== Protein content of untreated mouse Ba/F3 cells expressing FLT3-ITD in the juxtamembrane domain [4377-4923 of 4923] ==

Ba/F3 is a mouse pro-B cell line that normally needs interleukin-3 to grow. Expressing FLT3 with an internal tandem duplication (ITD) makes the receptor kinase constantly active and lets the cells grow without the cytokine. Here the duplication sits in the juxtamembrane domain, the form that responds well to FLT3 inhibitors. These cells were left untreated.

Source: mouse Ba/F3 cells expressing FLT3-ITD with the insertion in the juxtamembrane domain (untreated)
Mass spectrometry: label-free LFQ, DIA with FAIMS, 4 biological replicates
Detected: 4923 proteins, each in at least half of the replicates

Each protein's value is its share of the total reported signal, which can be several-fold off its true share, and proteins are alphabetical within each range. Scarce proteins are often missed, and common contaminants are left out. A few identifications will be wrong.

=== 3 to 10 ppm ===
5730455P16Rik
Abhd14b
Acd
Acox3
Adgre1
Aff4
Agpat5
Ak1
Akr1c13
Aktip
Alkbh6
Amacr
Ammecr1
Ankmy2
Ap1s3
Ap4e1
Aph1a
Arfip2
Arhgap15
Armc10
Aspm
Asxl1
Atg2a
Atg4b
Atg9a
Atn1
Atp6v0a1
Atp6v0a2
Atrip
Atxn1
Bank1
Bard1
Baz2a
Bclaf3
Bmi1
Brd1
Brpf1
Btbd9
Casp1
Casp8ap2
Cbx2
Ccdc127
Ccdc174
Ccnl2
Cdan1
Cdc20
Cdc34
Cdca2
Cdca7
Cdk18
Cdkal1
Cebpe
Cers4
Cfap298
Cfap418
Chn2
Cic
Cir1
Clcn5
Cnot8
Coq3
Cpd
Crocc
Csf2rb2
Csta3
Ctu2
Cyba
Ddx55
Dennd1b
Dennd3
Dennd6a
Depdc5
Dffb
Dgcr8
Dip2a
Dipk2a
Dis3l
Dmxl2
Dnaaf10
Dnajc1
Dxo
Ece2
Eef2kmt
Elf1
Epb41l5
Epg5
Erlin1
Esco2
Exosc9
Fanca
Far2
Fars2
Fastkd2
Fbxl15
Fbxo28
Fbxo3
Fbxo30
Fbxo5
Fbxo7
Fdx2
Ftsj1
Fuca1
Gatb
Gatd1
Gba2
Gcc1
Gfi1b
Ggct
Ggps1
Gle1
Glipr2
Gltp
Gna11
Gnpda2
Gosr1
Gpat4
Gpatch4
Grb7
Grpel2
Gsk3a
Gsta4
Haus2
Hdac10
Hdhd3
Hemk2
Hps5
Hspbap1
Ibtk
Ice1
Icmt
Ikzf1
Inpp5k
Insr
Ipo13
Jmy
Kat2a
Kat6a
Katnb1
Kbtbd4
Kif18b
Knl1
L2hgdh
Lancl2
Lin9
Lmf1
Lpcat3
Lrch1
Lrrc8d
Macir
Map3k1
Max
Mbd2
Meak7
Med13
Med18
Med31
Mef2d
Mettl17
Mib1
Mis12
Mlycd
Mmgt1
Mrps18b
Mtif2
Mtnd5
Mtrf1l
Mxi1
Mybl2
N4bp1
N4bp2l2
Naa30
Nagk
Nat9
Nbr1
Ncbp3
Nckap5l
Nckipsd
Ndc80
Ndfip1
Ndufa5
Ndufaf5
Ndufaf6
Nedd9
Nelfe
Nf1
Ngp
Nktr
Nme4
Npat
Nrde2
Nrros
Nsmce2
Nsun4
Nudt8
Oas3
Ocrl
Otub2
Otud5
Paat
Pafah2
Paip1
Pank4
Pde4dip
Pex11b
Pex3
Pex7
Phkb
Phospho1
Phrf1
Piezo1
Pigg
Pign
Pigo
Plekho2
Pnisr
Polr2m
Polr3f
Polr3h
Pom121
Ppm1h
Ppp4r3b
Prag1
Ptbp2
Ptpn18
Ptprj
Pus3
Pyroxd1
Pyroxd2
Q3U6N9 (UPF0488 protein C8orf33 homolog)
Q6PIU9 (Uncharacterized protein FLJ45252 homolog)
Q8K207 (Uncharacterized protein C1orf21 homolog)
Qpctl
R3hcc1
Rab32
Rabep1
Rabl3
Rad17
Rai1
Ralgapa1
Rapgef6
Rbks
Rbm43
Resf1
Ric1
Rimoc1
Rnf149
Rnf4
Rnpc3
Rpap2
Rpp38
Rpusd4
Rsf1
Rtn4ip1
Rufy3
Scmh1
Sdr39u1
Senp6
Sfr1
Sgk3
Sgo2a
Shq1
Sinhcaf
Sirt6
Ska3
Slc12a9
Slc22a3
Slc25a17
Slmap
Smg5
Smg6
Smim12
Smpd1
Sntb2
Snupn
Sorbs1
Sos1
Sp110
Spata13
Spidr
Spns1
Spryd3
Stambpl1
Stard5
Stk11
Stk24
Stx18
Stx7
Sufu
Supt4h1b/Supt4h1a
Syne1
Taf5l
Tamm41
Tango2
Tapt1
Tatdn1
Tatdn2
Tatdn3
Tbc1d25
Tbp/Tbpl2
Tcf12
Telo2
Tfb2m
Thap12
Tiam1
Timm17b
Tle5
Tln2
Tmed3
Tmed8
Tmem165
Tmem209
Tmem259
Tmem59
Tmem68
Tmem97
Tmlhe
Tmub2
Tnfrsf26
Tnip1
Tox4/Tox3
Trabd
Traf7
Trafd1
Triap1
Trim65
Trmt44
Tsc1
Tsen54
Ttc33
Ttc39c
Ttc7a
Ttf1
Tti1
Tti2
Ttk
Ttyh3
Tusc3
Twnk
Twsg1
Txndc11
Ubac2
Ube3b
Ubl3
Ubxn2b
Uckl1
Uevld
Ulk3
Unc119
Ung
Uprt
Uqcc1
Uqcrh
Use1
Uvrag
Uxs1
Vps13b
Vps37a
Vps37b
Vps8
Wipi1
Xpo6
Yju2
Zbtb11
Zbtb21
Zc3h7b
Zdhhc13
Zdhhc20
Zfp217
Zfp644
Zfp825
Zfp871
Zfyve16
Zhx1
Zkscan1
Znf143
Znf568
Znf668
Znf740
Znfx1
Znhit2

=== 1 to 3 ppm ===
Abhd10
Adam15
Adissp
Alms1
Arhgap27
Atp23
Atp9b
Azi2
Bend3
Bicra
Borcs6
Btbd1
Calcoco1
Camkk2
Cdk19
Cep76
Chd6
Cmtr2
Cnnm2
Cnnm3
Cnot6
Cracd
Dcaf6
Dcp1b
Def8
Dennd4a
Dnaaf2
Dnase1l1
Ecd
Edem2
Edrf1
Eef1akmt2
Ei24
Elmo2
Elovl1
Erg28
Fbxo4
Firrm
Fmc1
Foxred1
Furin
Ganc
Gdpgp1
Gpam
Gpr108
Gtpbp8
Gtse1
Gvin1
Hmg20b
Ifi47
Il1rap
Ing3
Ints6l
Irak1
Itgb3bp
Jakmip1
Kansl2
Kdm5a
Kif1b
Klf13
Kmt2c
Lamc1
Lcmt2
Leng8
Lin54
Lnx2
Lonp2
Maged1
Malt1
Map3k2
Mfap3
Mier1
Mis18a
Mlxip
Mphosph8
Mpo
Mprip
Mrm2
Mtg1
Myo19
Naa80
Ndst1
Nf2
Nkapd1
Nme6
Nsun6
Ntaq1
Ogg1
Pan3
Papolg
Pex26
Phldb1
Pi4k2b
Pias1
Plekhg3
Plpp6
Prepl
Prr12
Q3TEI4 (Uncharacterized protein C15orf39 homolog)
Rab22a
Rab24
Rab33b
Rapgef2
Rbis
Rdh12
Rgs3
Rlim
Rogdi
Sdhaf2
Sfmbt2
Shkbp1
Shpk
Shprh
Sirt1
Sirt7
Slc12a6
Slc25a15
Slc25a46
Slc35c1
Slc38a2
Slc7a6
Slc9a8
Spdl1
Specc1l
Spi1
Sppl2b
Tal1
Talpid3
Tbc1d13
Tbc1d17
Tdrd3
Tfap4
Tfdp1
Tgoln2
Tinf2
Tjap1
Tmem176b
Tmem40
Tmem9
Tnfsf9
Trmt13
Tsc2
Tsc22d4
Tstd2
Tyk2
Ube3d
Ubn1
Ubn2
Uqcc3
Usp1
Usp32
Utp14b
Wdcp
Wdfy3
Wls
Yipf3
Ypel5
Zcchc4
Zmat3
Zmym5
Znf865
Znhit6
Zscan21

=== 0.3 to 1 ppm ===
Brwd3
Cep78
Espnl
Plch1